Bordetella pertussis BP1948 Branched-chain amino acid-binding protein

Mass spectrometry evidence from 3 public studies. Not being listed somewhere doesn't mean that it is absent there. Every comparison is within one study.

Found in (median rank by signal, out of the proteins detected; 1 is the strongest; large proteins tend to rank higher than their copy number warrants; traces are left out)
cultured cells: no. 1100 of 1900 (2 studies, 730 to 1500)

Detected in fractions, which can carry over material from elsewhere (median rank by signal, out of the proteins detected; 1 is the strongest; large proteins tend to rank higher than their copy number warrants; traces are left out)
cultured cells, culture medium: no. 140 of 710 (1 study)

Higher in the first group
hfq deletion vs wild type, both in iron-replete medium [Bordetella pertussis Tohama I cultured in Steiner-Scholte medium]: 6.8-fold (n=4)
hfq deletion vs wild type, both in iron-depleted medium [Bordetella pertussis Tohama I cultured in Steiner-Scholte medium]: 6.1-fold (n=4)
JN1 rplN 5'-UTR mutant vs wild type [Bordetella pertussis Tohama I bacterial cells grown in Stainer-Scholte medium]: 2.1-fold (n=3)